# Coronatine-insensitive protein 1 (COI1), Arabidopsis thaliana

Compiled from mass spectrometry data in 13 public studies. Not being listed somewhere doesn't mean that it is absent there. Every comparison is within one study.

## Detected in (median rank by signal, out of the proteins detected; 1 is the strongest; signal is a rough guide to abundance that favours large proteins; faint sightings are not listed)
• leaf epidermis | no. 2000 of 3700 (1 study)
• root | no. 2900 of 6600 (5 studies, 1800 to 5300)
• seedling | no. 2900 of 6100 (3 studies, 780 to 3000)
• shoot | no. 3400 of 6100 (2 studies, 3200 to 3600)
• whole plant | no. 3000 of 4800 (2 studies, 2900 to 3200)
• seed | no. 4700 of 7800 (1 study)

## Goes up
• Arabidopsis thaliana Col-0 plants; carbon starvation vs control with carbon: 1.7× (n=4)
• Arabidopsis thaliana Col-0 plants; nitrogen starvation vs control with nitrogen: 2× (n=4)
• Arabidopsis thaliana plants; nitrogen starvation vs control with nitrogen, in atg5 knockout: 1.7× (n=4)
• Arabidopsis thaliana plants; nitrogen starvation vs control with nitrogen, in atg7 knockout: 1.5× (n=4)
• Arabidopsis thaliana plants; nitrogen starvation vs control with nitrogen, in atg8 nine-gene mutant: 1.8× (n=4)

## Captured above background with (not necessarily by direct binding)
• shoots of 3-week-old Arabidopsis thaliana seedlings; 5PCP-InsP5 bead pull-down vs control beads: quantified only in InsP7 analog beads (n=2)